**Drosophila melanogaster Det (Deterin)**

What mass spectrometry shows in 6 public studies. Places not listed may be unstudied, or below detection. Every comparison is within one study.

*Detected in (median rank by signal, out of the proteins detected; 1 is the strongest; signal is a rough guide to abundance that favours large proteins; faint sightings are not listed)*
- S2R+ cells: no. 2100 of 4200 (1 study)
- testis: no. 3900 of 5700 (1 study)

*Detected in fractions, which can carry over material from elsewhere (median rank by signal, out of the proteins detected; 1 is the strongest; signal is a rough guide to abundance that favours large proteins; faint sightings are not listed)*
- embryo, nucleus: no. 340 of 3600 (1 study)
- Kc167 cells, nucleus: no. 650 of 3600 (1 study)

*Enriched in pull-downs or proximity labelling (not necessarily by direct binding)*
- ovaries of transgenic Drosophila melanogaster expressing TurboID fusions; Zucchini-TurboID pull-down vs NES-TurboID control: 4.1-fold (n=6)
- streptavidin pull-downs of biotinylated proteins from Drosophila S2 cells; dSTING-MiniTurbo pull-down vs EGFP control: 2.4-fold (n=6)